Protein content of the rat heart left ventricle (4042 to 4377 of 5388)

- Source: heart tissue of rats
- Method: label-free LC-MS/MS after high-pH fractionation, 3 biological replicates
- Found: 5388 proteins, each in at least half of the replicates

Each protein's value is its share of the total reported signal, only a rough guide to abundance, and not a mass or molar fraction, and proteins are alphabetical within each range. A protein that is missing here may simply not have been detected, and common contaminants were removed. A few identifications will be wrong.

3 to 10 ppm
- Aasdhppt aminoadipate-semialdehyde dehydrogenase-phosphopantetheinyl transferase [ENSRNOP00000008062]
- Acad11 Acyl-CoA dehydrogenase family member 11 [B3DMA2]
- Acbd5 acyl-CoA binding domain containing 5 [ENSRNOP00000063354]
- Acot3 acyl-CoA thioesterase 3 [ENSRNOP00000048520]
- Aebp1 Adipocyte enhancer-binding protein 1 [A2RUV9]
- Agpat1 1-acylglycerol-3-phosphate O-acyltransferase 1 [ENSRNOP00000000500]
- Ahsa2 AHA1, activator of heat shock protein ATPase 2 [ENSRNOP00000053698]
- Antxr2 anthrax toxin receptor 2 [ENSRNOP00000000092]
- Arhgef18 rho/rac guanine nucleotide exchange factor (GEF) 18 [ENSRNOP00000062255]
- Armc6 armadillo repeat containing 6 [ENSRNOP00000027550]
- Atp23 XRCC6 binding protein 1 [ENSRNOP00000064274]
- Atp6ap1 ATPase, H+ transporting, lysosomal accessory protein 1 [ENSRNOP00000053134]
- Atrn attractin [ENSRNOP00000028847]
- Bloc1s3 biogenesis of lysosomal organelles complex-1, subunit 3 [ENSRNOP00000023457]
- Bri3bp Bri3 binding protein [ENSRNOP00000001295]
- C1qa Complement C1q subcomponent subunit A [P31720]
- C1qc complement component 1, q subcomponent, C chain [ENSRNOP00000017065]
- Cadm3 cell adhesion molecule 3 [ENSRNOP00000004613]
- Capn7 calpain 7 [ENSRNOP00000026323]
- Casp7 caspase 7 [ENSRNOP00000022693]
- Cbx1 chromobox homolog 1 [ENSRNOP00000011665]
- Ccdc50 coiled-coil domain containing 50 [ENSRNOP00000002649]
- Cdk6 cyclin-dependent kinase 6 [ENSRNOP00000012597]
- Cfap36 Cilia- and flagella-associated protein 36 [Q4V8E4]
- Cherp calcium homeostasis endoplasmic reticulum protein [ENSRNOP00000017424]
- Chpt1 choline phosphotransferase 1 [ENSRNOP00000007305]
- Clcc1 chloride channel CLIC-like 1 [ENSRNOP00000042185]
- Clec10a C-type lectin domain family 10, member A [ENSRNOP00000025308]
- Clec2g C-type lectin domain family 2, member G [ENSRNOP00000037388]
- Cnot9 Rcd1 required for cell differentiation1 homolog (S. pombe) [ENSRNOP00000021548]
- Cnpy3 canopy FGF signaling regulator 3 [ENSRNOP00000021868]
- Coq10b coenzyme Q10 homolog B (S. cerevisiae) [ENSRNOP00000050509]
- Cpsf3 cleavage and polyadenylation specific factor 3, 73kDa [ENSRNOP00000009652]
- Cpsf7 cleavage and polyadenylation specific factor 7 [ENSRNOP00000028074]
- Creb1 Cyclic AMP-responsive element-binding protein 1 [P15337]
- Crnkl1 crooked neck pre-mRNA splicing factor 1 [ENSRNOP00000014632]
- Csnk1e casein kinase 1, epsilon [ENSRNOP00000018126]
- Ctcf CCCTC-binding factor (zinc finger protein) [ENSRNOP00000023851]
- Ctla2a cytotoxic T lymphocyte-associated protein 2 alpha [ENSRNOP00000058141]
- Ctsz Cathepsin Z [Q9R1T3]
- Cul4b cullin 4B [ENSRNOP00000060639]
- Cwc15 Spliceosome-associated protein CWC15 homolog [Q5BJP2]
- Ddx50 DEAD (Asp-Glu-Ala-Asp) box polypeptide 50 [ENSRNOP00000000446]
- Dhtkd1 dehydrogenase E1 and transketolase domain containing 1 [ENSRNOP00000059952]
- Dnajc15 DnaJ (Hsp40) homolog, subfamily C, member 15 [ENSRNOP00000012530]
- Dnajc2 DnaJ (Hsp40) homolog, subfamily C, member 2 [ENSRNOP00000016909]
- Dock6 dedicator of cytokinesis 6 [ENSRNOP00000063161]
- Dpm1 dolichyl-phosphate mannosyltransferase polypeptide 1, catalytic subunit [ENSRNOP00000016150]
- Dus3l dihydrouridine synthase 3-like (S. cerevisiae) [ENSRNOP00000066698]
- Efnb1 ephrin B1 [ENSRNOP00000009635]
- Emcn Endomucin [Q6AY82]
- Eml4 echinoderm microtubule associated protein like 4 [ENSRNOP00000050319]
- ENSRNOG00000010062 Uncharacterized protein [ENSRNOP00000048400]
- ENSRNOG00000042319 Uncharacterized protein [ENSRNOP00000060471]
- ENSRNOG00000046146 uncharacterized LOC100909715 [ENSRNOP00000064858]
- ENSRNOG00000048308 down-regulator of transcription 1 [ENSRNOP00000064336]
- ENSRNOG00000048324 LPS-responsive vesicle trafficking, beach and anchor containing [ENSRNOP00000023418]
- ENSRNOG00000049795 Uncharacterized protein [ENSRNOP00000067049]
- Ephb4 EPH receptor B4 [ENSRNOP00000067602]
- Eps8 epidermal growth factor receptor pathway substrate 8 [ENSRNOP00000009328]
- Exoc6b exocyst complex component 6B [ENSRNOP00000037980]
- Exog endo/exonuclease (5-3), endonuclease G-like [ENSRNOP00000020174]
- Fam234b similar to hypothetical protein DKFZp761D0211 [ENSRNOP00000063612]
- Fbll1 fibrillarin-like 1 [ENSRNOP00000020554]
- Fbxl20 F-box and leucine-rich repeat protein 20 [ENSRNOP00000060552]
- Fip1l1 factor interacting with PAPOLA and CPSF1 [ENSRNOP00000049728]
- Focad focadhesin [ENSRNOP00000055189]
- Fto Alpha-ketoglutarate-dependent dioxygenase FTO [Q2A121]
- Gabarap GABA(A) receptor-associated protein [ENSRNOP00000023724]
- Galnt1 Polypeptide N-acetylgalactosaminyltransferase 1 [Q10473]
- Ganc glucosidase, alpha [ENSRNOP00000011369]
- Gcc1 GRIP and coiled-coil domain containing 1 [ENSRNOP00000010246]
- Gm2a GM2 ganglioside activator [ENSRNOP00000015804]
- Gopc golgi associated PDZ and coiled-coil motif containing [ENSRNOP00000054286]
- Gpaa1 glycosylphosphatidylinositol anchor attachment 1 [ENSRNOP00000050220]
- Grb10 growth factor receptor bound protein 10 [ENSRNOP00000048487]
- Grk2 adrenergic, beta, receptor kinase 1 [ENSRNOP00000025847]
- Gucy1a2 guanylate cyclase 1, soluble, alpha 2 [ENSRNOP00000040361]
- H3-3b Histone H3.3 [P84245]
- Hsd11b1 hydroxysteroid 11-beta dehydrogenase 1 [ENSRNOP00000050581]
- Htatsf1 HIV-1 Tat specific factor 1 [ENSRNOP00000061583]
- Il6st interleukin 6 signal transducer [ENSRNOP00000018877]
- Jam3 Junctional adhesion molecule C [Q68FQ2]
- Kcnq1 potassium voltage-gated channel, KQT-like subfamily, member 1 [ENSRNOP00000027875]
- Kdsr 3-ketodihydrosphingosine reductase [ENSRNOP00000003728]
- Khdrbs3 KH domain containing, RNA binding, signal transduction associated 3 [ENSRNOP00000012753]
- Krt8 Keratin, type II cytoskeletal 8 [Q10758]
- Larp7 La ribonucleoprotein domain family, member 7 [ENSRNOP00000065357]
- Leo1 RNA polymerase-associated protein LEO1 [Q641X2]
- Lin28b lin-28 homolog B (C. elegans) [ENSRNOP00000037788]
- LOC681367 hypothetical protein LOC681367 [ENSRNOP00000067620]
- Man2b1 mannosidase, alpha, class 2B, member 1 [ENSRNOP00000030766]
- Mark3 MAP/microtubule affinity-regulating kinase 3 [ENSRNOP00000014395]
- Mcm7 minichromosome maintenance complex component 7 [ENSRNOP00000001825]
- Mical1 [F-actin]-monooxygenase MICAL1 [D3ZBP4]
- Mkrn2 makorin, ring finger protein, 2 [ENSRNOP00000013145]
- Mlst8 MTOR associated protein, LST8 homolog (S. cerevisiae) [ENSRNOP00000014269]
- Mocs3 molybdenum cofactor synthesis 3 [ENSRNOP00000030453]
- Mphosph8 M-phase phosphoprotein 8 [ENSRNOP00000040476]
- Mrpl34 mitochondrial ribosomal protein L34 [ENSRNOP00000023579]
- Mtrf1l mitochondrial translational release factor 1-like [ENSRNOP00000025398]
- Mustn1 Musculoskeletal embryonic nuclear protein 1 [Q80XX4]
- Mvk mevalonate kinase [ENSRNOP00000064795]
- Myct1 myc target 1 [ENSRNOP00000025616]
- Nat1 Arylamine N-acetyltransferase 1 [P50297]
- Ncbp1 nuclear cap binding protein subunit 1 [ENSRNOP00000038713]
- Ncoa5 nuclear receptor coactivator 5 [ENSRNOP00000024214]
- Necap1 NECAP endocytosis associated 1 [ENSRNOP00000013272]
- Neo1 neogenin 1 [ENSRNOP00000060347]
- Nfia nuclear factor I/A [ENSRNOP00000004017]
- Npr3 natriuretic peptide receptor 3 [ENSRNOP00000025966]
- Nsdhl NAD(P) dependent steroid dehydrogenase-like [ENSRNOP00000022985]
- Ntan1 N-terminal asparagine amidase [ENSRNOP00000004429]
- Nudcd1 NudC domain containing 1 [ENSRNOP00000006685]
- Nudt1 Oxidized purine nucleoside triphosphate hydrolase [P53369]
- Nup58 nucleoporin like 1 [ENSRNOP00000017204]
- Ogfr opioid growth factor receptor [ENSRNOP00000012612]
- Parp9 poly (ADP-ribose) polymerase family, member 9 [ENSRNOP00000033812]
- Pcp4l1 Purkinje cell protein 4-like 1 [ENSRNOP00000004347]
- Pcsk6 proprotein convertase subtilisin/kexin type 6 [ENSRNOP00000015845]
- Pdcd4 programmed cell death 4 [ENSRNOP00000020155]
- Pde6d phosphodiesterase 6D, cGMP-specific, rod, delta [ENSRNOP00000025262]
- Pdzk1 Na(+)/H(+) exchange regulatory cofactor NHE-RF3 [Q9JJ40]
- Pex6 Peroxisomal ATPase PEX6 [P54777]
- Pgm2l1 phosphoglucomutase 2-like 1 [ENSRNOP00000022963]
- Pigt phosphatidylinositol glycan anchor biosynthesis, class T [ENSRNOP00000019761]
- Pik3ip1 Phosphoinositide-3-kinase-interacting protein 1 [Q56A20]
- Pin4 protein (peptidylprolyl cis/trans isomerase) NIMA-interacting, 4 (parvulin) [ENSRNOP00000067375]
- Pip4p2 Type 2 phosphatidylinositol 4,5-bisphosphate 4-phosphatase [Q4V888]
- Pmm1 phosphomannomutase 1 [ENSRNOP00000007164]
- Pofut1 GDP-fucose protein O-fucosyltransferase 1 [Q6EV70]
- Polr1c polymerase (RNA) I polypeptide C [ENSRNOP00000025787]
- Ppp1r8 protein phosphatase 1, regulatory subunit 8 [ENSRNOP00000017288]
- Ppp2r5b Serine/threonine-protein phosphatase 2A 56 kDa regulatory subunit beta isoform [Q80W83]
- Prkag2 protein kinase, AMP-activated, gamma 2 non-catalytic subunit [ENSRNOP00000062361]
- Prpf31 pre-mRNA processing factor 31 [ENSRNOP00000018683]
- Prpf4b pre-mRNA processing factor 4B [ENSRNOP00000022902]
- Ptprg protein tyrosine phosphatase, receptor type, G [ENSRNOP00000039045]
- Pum1 pumilio RNA-binding family member 1 [ENSRNOP00000015831]
- Pxmp2 peroxisomal membrane protein 2 [ENSRNOP00000053518]
- Rabac1 Prenylated Rab acceptor protein 1 [O35394]
- Rabgef1 RAB guanine nucleotide exchange factor (GEF) 1 [ENSRNOP00000001196]
- Ranbp10 RAN binding protein 10 [ENSRNOP00000024891]
- Ranbp9 RAN binding protein 9 [ENSRNOP00000024174]
- Rap2b RAP2B, member of RAS oncogene family [ENSRNOP00000019340]
- Rbmxl1 RNA binding motif protein, X-linked-like 1B [ENSRNOP00000057432]
- Rbsn zinc finger, FYVE domain containing 20 [ENSRNOP00000015602]
- rCG_29880 chromatin target of PRMT1 [ENSRNOP00000067635]
- Rgcc Regulator of cell cycle RGCC [Q9Z2P4]
- RGD1309362 interferon-inducible GTPase 1-like [ENSRNOP00000066606]
- RGD1359127 similar to RIKEN cDNA 2310011J03 [ENSRNOP00000021940]
- Rgn Regucalcin [Q03336]
- Rhag Rh-associated glycoprotein [ENSRNOP00000065437]
- Rhob ras homolog family member B [ENSRNOP00000008008]
- Rnf2 E3 ubiquitin-protein ligase RING2 [Q4KLY4]
- Rpap3 RNA polymerase II associated protein 3 [ENSRNOP00000009326]
- Rps6ka5 ribosomal protein S6 kinase, polypeptide 5 [ENSRNOP00000063163]
- Scoc short coiled-coil protein [ENSRNOP00000005124]
- Scyl1 N-terminal kinase-like protein [Q5M9F8]
- Selenos VCP-interacting membrane protein [ENSRNOP00000016916]
- Selenot Thioredoxin reductase-like selenoprotein T [Q1H5H1]
- Sepsecs Sep (O-phosphoserine) tRNA:Sec (selenocysteine) tRNA synthase [ENSRNOP00000065651]
- Serpine2 serpin peptidase inhibitor, clade E (nexin, plasminogen activator inhibitor type 1), member 2 [ENSRNOP00000020919]
- Sesn1 sestrin 1 [ENSRNOP00000060435]
- Sf3b4 splicing factor 3b, subunit 4 [ENSRNOP00000028758]
- Sfxn1 sideroflexin 1 [ENSRNOP00000024707]
- Sh2b1 SH2B adaptor protein 1 [ENSRNOP00000066048]
- Shroom3 shroom family member 3 [ENSRNOP00000003001]
- Slc38a2 Sodium-coupled neutral amino acid symporter 2 [Q9JHE5]
- Smarce1 SWI/SNF-related matrix-associated actin-dependent regulator of chromatin subfamily E member 1 [Q56A18]
- Smpd2 Sphingomyelin phosphodiesterase 2 [Q9ET64]
- Sms spermine synthase [ENSRNOP00000010135]
- Sort1 sortilin 1 [ENSRNOP00000051102]
- Sp100 SP100 nuclear antigen [ENSRNOP00000033655]
- Sqstm1 Sequestosome-1 [O08623]
- Stab1 stabilin 1 [ENSRNOP00000025394]
- Stag2 stromal antigen 2 [ENSRNOP00000044231]
- Stk4 serine/threonine kinase 4 [ENSRNOP00000061873]
- Sympk symplekin [ENSRNOP00000019814]
- Tbc1d17 TBC1 domain family, member 17 [ENSRNOP00000027436]
- Tbk1 TANK-binding kinase 1 [ENSRNOP00000009260]
- Tcp11l2 T-complex protein 11-like protein 2 [Q568Z0]
- Tmbim6 transmembrane BAX inhibitor motif containing 6 [ENSRNOP00000048834]
- Tmem242 similar to 5730437N04Rik protein [ENSRNOP00000047116]
- Tor1aip2 Torsin-1A-interacting protein 2 [Q6P752]
- Tsr2 TSR2, 20S rRNA accumulation, homolog (S. cerevisiae) [ENSRNOP00000003540]
- Ttc39b tetratricopeptide repeat domain 39B [ENSRNOP00000055409]
- Ttc39c hypothetical protein LOC686179 [ENSRNOP00000064542]
- Tubgcp2 tubulin, gamma complex associated protein 2 [ENSRNOP00000024573]
- Ubl3 ubiquitin-like 3 [ENSRNOP00000057940]
- Ublcp1 Ubiquitin-like domain-containing CTD phosphatase 1 [Q5FWT7]
- Uckl1 uridine-cytidine kinase 1-like 1 [ENSRNOP00000020695]
- Ulk1 unc-51 like autophagy activating kinase 1 [ENSRNOP00000053633]
- Unc119b unc-119 homolog B (C. elegans) [ENSRNOP00000001553]
- Upf2 UPF2 regulator of nonsense transcripts homolog (yeast) [ENSRNOP00000054878]
- Usp40 ubiquitin carboxyl-terminal hydrolase 40-like [ENSRNOP00000060806]
- Vamp8 vesicle-associated membrane protein 8 [ENSRNOP00000017301]
- Vav2 vav 2 guanine nucleotide exchange factor [ENSRNOP00000009893]
- Vipas39 Spermatogenesis-defective protein 39 homolog [Q5PQN6]
- Vkorc1l1 vitamin K epoxide reductase complex, subunit 1-like 1 [ENSRNOP00000024691]
- Vmp1 Vacuole membrane protein 1 [Q91ZQ0]
- Vps50 Syndetin [F1LSG8]
- Vps52 Vacuolar protein sorting-associated protein 52 homolog [O55166]
- Vps53 vacuolar protein sorting 53 homolog (S. cerevisiae) [ENSRNOP00000010010]
- Vwf von Willebrand factor [ENSRNOP00000026643]
- Wbscr27 similar to Williams-Beuren syndrome critical region protein 27 [ENSRNOP00000065369]
- Xpnpep2 X-prolyl aminopeptidase (aminopeptidase P) 2, membrane-bound [ENSRNOP00000005604]
- Xrcc4 X-ray repair complementing defective repair in Chinese hamster cells 4 [ENSRNOP00000048754]
- Xrn2 5-3 exoribonuclease 2 [ENSRNOP00000016350]
- Yod1 Ubiquitin thioesterase OTU1 [Q32Q05]
- Zfp638 zinc finger protein 638 [ENSRNOP00000019617]
- Zfyve16 zinc finger, FYVE domain containing 16 [ENSRNOP00000017705]
- Zhx2 Zinc fingers and homeoboxes protein 2 [Q80VX4]
- Znf22 Zinc finger protein 22 [Q9ERU2]
- Znfx1 zinc finger, NFX1-type containing 1 [ENSRNOP00000068109]

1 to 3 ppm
- "SEPT7" septin 6 [ENSRNOP00000061494]
- Acat2l1 similar to Ab2-076 [ENSRNOP00000068312]
- Ace Angiotensin-converting enzyme [P47820]
- Adal adenosine deaminase-like [ENSRNOP00000016529]
- Ado 2-aminoethanethiol (cysteamine) dioxygenase [ENSRNOP00000000791]
- Angel2 angel homolog 2 (Drosophila) [ENSRNOP00000005084]
- Apoc4 Apolipoprotein C-IV [P55797]
- Apol11a apolipoprotein L 11a [ENSRNOP00000030342]
- Arhgef17 Rho guanine nucleotide exchange factor (GEF) 17 [ENSRNOP00000026047]
- Aven apoptosis, caspase activation inhibitor [ENSRNOP00000062695]
- Bin3 Bridging integrator 3 [Q68FW8]
- Brd4 bromodomain containing 4 [ENSRNOP00000008963]
- Bsdc1 BSD domain containing 1 [ENSRNOP00000011054]
- Camlg calcium modulating ligand [ENSRNOP00000033945]
- Ccdc12 coiled-coil domain containing 12 [ENSRNOP00000028426]
- Cdk11b cyclin-dependent kinase 11B [ENSRNOP00000039105]
- Chuk conserved helix-loop-helix ubiquitous kinase [ENSRNOP00000034134]
- Clip2 CAP-GLY domain containing linker protein 2 [ENSRNOP00000035734]
- Cnst consortin, connexin sorting protein [ENSRNOP00000003641]
- Cog8 component of oligomeric golgi complex 8 [ENSRNOP00000063394]
- Col3a1 Collagen alpha-1(III) chain [P13941]
- Commd6 COMM domain containing 6 [ENSRNOP00000054640]
- Cox11 cytochrome c oxidase assembly protein COX11, mitochondrial-like [ENSRNOP00000067867]
- Cpsf2 cleavage and polyadenylation specific factor 2, 100kDa [ENSRNOP00000008612]
- Crmp1 Dihydropyrimidinase-related protein 1 [Q62950]
- Cryzl1 crystallin, zeta (quinone reductase)-like 1 [ENSRNOP00000031695]
- Cstf1 Cleavage stimulation factor subunit 1 [Q5BJQ6]
- Ctdsp1 CTD (carboxy-terminal domain, RNA polymerase II, polypeptide A) small phosphatase 1 [ENSRNOP00000020646]
- Dbn1 drebrin 1 [ENSRNOP00000019569]
- Ddhd2 DDHD domain containing 2 [ENSRNOP00000059071]
- Ddx39a DEAD (Asp-Glu-Ala-Asp) box polypeptide 39A [ENSRNOP00000040666]
- Dhx32 DEAH (Asp-Glu-Ala-His) box polypeptide 32 [ENSRNOP00000024655]
- Dmtn dematin actin binding protein [ENSRNOP00000016555]
- Dpf2 D4, zinc and double PHD fingers family 2 [ENSRNOP00000028363]
- Dpy30 dpy-30 homolog (C. elegans) [ENSRNOP00000035649]
- Dtymk deoxythymidylate kinase (thymidylate kinase) [ENSRNOP00000025644]
- Dusp27 dual specificity phosphatase 27 (putative) [ENSRNOP00000004965]
- Egln1 egl-9 family hypoxia-inducible factor 1 [ENSRNOP00000026767]
- Emc10 ER membrane protein complex subunit 10 [ENSRNOP00000026445]
- Emc7 similar to hypothetical protein [ENSRNOP00000008364]
- Emilin2 elastin microfibril interfacer 2 [ENSRNOP00000053111]
- Engase endo-beta-N-acetylglucosaminidase [ENSRNOP00000038006]
- ENSRNOG00000004787 Uncharacterized protein [ENSRNOP00000006385]
- ENSRNOG00000050830 Uncharacterized protein [ENSRNOP00000066867]
- Ergic3 ERGIC and golgi 3 [ENSRNOP00000044589]
- Evl Enah/Vasp-like [ENSRNOP00000019584]
- Exosc2 exosome component 2 [ENSRNOP00000012311]
- F5 coagulation factor V (proaccelerin, labile factor) [ENSRNOP00000031747]
- Fah Fumarylacetoacetase [P25093]
- Fam96a family with sequence similarity 96, member A [ENSRNOP00000022999]
- Fez2 fasciculation and elongation protein zeta 2 (zygin II) [ENSRNOP00000049923]
- Fkbp7 FK506 binding protein 7 [ENSRNOP00000015722]
- Fntb Protein farnesyltransferase subunit beta [Q02293]
- Foxk1 forkhead box K1 [ENSRNOP00000001466]
- Fstl1 follistatin-like 1 [ENSRNOP00000003721]
- Fyn Tyrosine-protein kinase Fyn [Q62844]
- Gcc2 GRIP and coiled-coil domain containing 2 [ENSRNOP00000001092]
- Gtf2f2 general transcription factor IIF, polypeptide 2 [ENSRNOP00000044668]
- Hmgcs1 Hydroxymethylglutaryl-CoA synthase, cytoplasmic [P17425]
- Htatip2 HIV-1 Tat interactive protein 2 [ENSRNOP00000030758]
- Immp1l IMP1 inner mitochondrial membrane peptidase-like (S. cerevisiae) [ENSRNOP00000006406]
- Impad1 inositol monophosphatase 3-like [ENSRNOP00000066904]
- Jagn1 Protein jagunal homolog 1 [Q4KM64]
- Kdm1a lysine (K)-specific demethylase 1A [ENSRNOP00000052846]
- Letmd1 LETM1 domain containing 1 [ENSRNOP00000039848]
- Lrrc1 leucine rich repeat containing 1 [ENSRNOP00000007867]
- Lrrc58 leucine rich repeat containing 58 [ENSRNOP00000037105]
- Ltn1 listerin E3 ubiquitin protein ligase 1 [ENSRNOP00000002180]
- Map6 microtubule-associated protein 6 [ENSRNOP00000032018]
- Mbd2 methyl-CpG binding domain protein 2 [ENSRNOP00000016112]
- Mef2d myocyte enhancer factor 2D [ENSRNOP00000041061]
- Mettl17 methyltransferase like 17 [ENSRNOP00000062157]
- Mgst1 Microsomal glutathione S-transferase 1 [P08011]
- Mindy1 Ubiquitin carboxyl-terminal hydrolase MINDY-1 [Q5BJQ2]
- Mospd2 motile sperm domain containing 2 [ENSRNOP00000004494]
- Mpdz multiple PDZ domain protein [ENSRNOP00000051321]
- Mtmr12 myotubularin related protein 12 [ENSRNOP00000036677]
- Mtpap mitochondrial poly(A) polymerase [ENSRNOP00000022462]
- Mtss1 metastasis suppressor 1 [ENSRNOP00000011984]
- Myo10 Unconventional myosin-X [D3ZJP6]
- Nectin2 poliovirus receptor-related 2 [ENSRNOP00000025388]
- Nf1 neurofibromin 1 [ENSRNOP00000050393]
- Nova2 neuro-oncological ventral antigen 2 [ENSRNOP00000054774]
- Nup160 nucleoporin 160 [ENSRNOP00000036307]
- Ogdhl oxoglutarate dehydrogenase-like [ENSRNOP00000027054]
- Pank2 pantothenate kinase 2 [ENSRNOP00000036035]
- Papola poly (A) polymerase alpha [ENSRNOP00000060627]
- Park2 parkinson protein 2, E3 ubiquitin protein ligase [ENSRNOP00000040511]
- Pde4b phosphodiesterase 4B, cAMP specific [ENSRNOP00000007738]
- Pdzd8 PDZ domain containing 8 [ENSRNOP00000063181]
- Ppp4c protein phosphatase 4, catalytic subunit [ENSRNOP00000026909]
- Prmt3 protein arginine methyltransferase 3 [ENSRNOP00000020853]
- Psmg3 proteasome (prosome, macropain) assembly chaperone 3 [ENSRNOP00000001716]
- Rapgef2 Rap guanine nucleotide exchange factor (GEF) 2 [ENSRNOP00000037119]
- RGD1306215 similar to hypothetical protein MGC36831 [ENSRNOP00000020806]
- RGD1309808 similar to apolipoprotein L2 [ENSRNOP00000064900]
- Rgma repulsive guidance molecule family member A [ENSRNOP00000061067]
- Rint1 RAD50 interactor 1 [ENSRNOP00000047138]
- Rnf20 ring finger protein 20, E3 ubiquitin protein ligase [ENSRNOP00000056614]
- Rrm2b ribonucleotide reductase M2 B (TP53 inducible) [ENSRNOP00000038047]
- Sdf2 stromal cell derived factor 2 [ENSRNOP00000016297]
- Selenon selenoprotein N, 1 [ENSRNOP00000022921]
- Shoc2 Leucine-rich repeat protein SHOC-2 [Q6AYI5]
- Slc25a36 solute carrier family 25 (pyrimidine nucleotide carrier ), member 36-like 1 [ENSRNOP00000033519]
- Slc30a1 Proton-coupled zinc antiporter SLC30A1 [Q62720]
- Smarcd3 SWI/SNF related, matrix associated, actin dependent regulator of chromatin, subfamily d, member 3 [ENSRNOP00000061137]
- Ssu72 RNA polymerase II subunit A C-terminal domain phosphatase SSU72 [Q4KLK9]
- Stbd1 starch binding domain 1 [ENSRNOP00000003020]
- Stx16 syntaxin 16 [ENSRNOP00000062099]
- Tfb1m transcription factor B1, mitochondrial [ENSRNOP00000022397]
- Thoc2 THO complex 2 [ENSRNOP00000009755]
- Thoc3 THO complex 3 [ENSRNOP00000000116]
- Tmem126b Complex I assembly factor TMEM126B, mitochondrial [B2RZD2]
- Tprkb Tp53rk binding protein [ENSRNOP00000066993]
- Trmt1 tRNA methyltransferase 1 homolog (S. cerevisiae) [ENSRNOP00000003941]
- Ubl7 ubiquitin-like 7 [ENSRNOP00000010083]
- Washc3 coiled-coil domain containing 53 [ENSRNOP00000006903]
- Ythdf1 YTH domain family, member 1 [ENSRNOP00000037700]
- Zfp259 zinc finger protein 259 [ENSRNOP00000025149]
- Zfp330 zinc finger protein 330 [ENSRNOP00000004614]
- Zfpl1 zinc finger protein-like 1 [ENSRNOP00000067214]